**Saccharomyces cerevisiae V-type proton ATPase subunit e (VMA9)**

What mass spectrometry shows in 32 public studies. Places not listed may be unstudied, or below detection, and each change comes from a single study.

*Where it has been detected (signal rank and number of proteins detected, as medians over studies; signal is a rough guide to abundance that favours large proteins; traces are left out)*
• cultured cells: no. 1400 of 3800 (25 studies, middle half 1000 to 1900)

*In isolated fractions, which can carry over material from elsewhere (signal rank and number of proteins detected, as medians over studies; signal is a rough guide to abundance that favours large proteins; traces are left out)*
• cultured cells, vacuolar membrane: no. 47 of 2600 (1 study)
• cultured cells, mitochondria: no. 410 of 2800 (2 studies, 240 to 590)
• cultured cells, nucleus: no. 570 of 3300 (1 study)

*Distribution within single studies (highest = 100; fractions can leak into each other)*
• fractions of cultured cells: ER membranes, Rtn1 immunoisolation 100, carbonate-washed membranes 54, crude membranes 20, whole 7
• fractions of cultured cells: 100 kDa filter retentate 100

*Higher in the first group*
• Saccharomyces cerevisiae BY4741 yeast cells; spe1 deletion vs wild type, both under 6 h nitrogen starvation: 1.6x (n=4)

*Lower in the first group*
• clarified lysate of Saccharomyces cerevisiae BY4742 cells from log-phase culture; desiccated and rehydrated soluble fraction vs total lysate: 4.1x (n=3)

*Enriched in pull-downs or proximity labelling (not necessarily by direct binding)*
• anti-FLAG pull-downs from lysed mitochondria of Saccharomyces cerevisiae; Phb2-FLAG pull-down vs untagged wild-type control, LDS elution: quantified only in Phb2-FLAG (n=3)